Rattus norvegicus AVL9 cell migration associated (Avl9) [A0A8I5ZNY0]

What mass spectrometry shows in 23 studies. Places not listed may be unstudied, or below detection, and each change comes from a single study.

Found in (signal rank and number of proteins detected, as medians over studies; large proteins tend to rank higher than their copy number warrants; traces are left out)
• hippocampus	#2100 of 5600 (5 studies, 1400 to 2900)
• neurointermediate lobe of pituitary	#2500 of 7400 (2 studies, 2400 to 2700)
• medial amygdala	#2000 of 4500 (1 study)
• brain	#2000 of 3900 (3 studies, 1800 to 3200)
• spinal cord	#2600 of 6700 (2 studies, 1400 to 3900)
• INS-1E cells	#3300 of 10000 (1 study)
• cerebellum molecular layer	#2400 of 5100 (1 study)
• frontal cortex	#2700 of 5800 (2 studies, 2600 to 2700)
• prostate	#2400 of 3900 (1 study)
• kidney	#3400 of 7600 (2 studies, 2800 to 3900)
• NR8383 cells	#3000 of 6000 (1 study)
• cerebellar white matter	#2700 of 4900 (1 study)
• INS-1 cells	#2900 of 5000 (1 study)
• heart primordium	#3900 of 7200 (1 study)
• submandibular gland	#3200 of 4700 (1 study)
• primitive heart tube	#4500 of 7100 (1 study)

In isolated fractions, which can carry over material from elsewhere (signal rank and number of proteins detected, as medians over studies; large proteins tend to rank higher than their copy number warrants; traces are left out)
• INS-1E cells, cytoplasm	#1900 of 6800 (1 study)

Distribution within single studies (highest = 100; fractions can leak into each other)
• fractions of INS-1E cells: cytoplasm 100, whole 46, membranes 11, nucleus 7

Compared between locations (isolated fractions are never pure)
• cytoplasm vs total lysate — Rattus norvegicus INS-1E cells — 1.6-fold higher (n=3)
• membrane fraction vs total lysate — Rattus norvegicus INS-1E cells — 4.9-fold lower (n=3)
• nucleus vs total lysate — Rattus norvegicus INS-1E cells — 5.8-fold lower (n=3)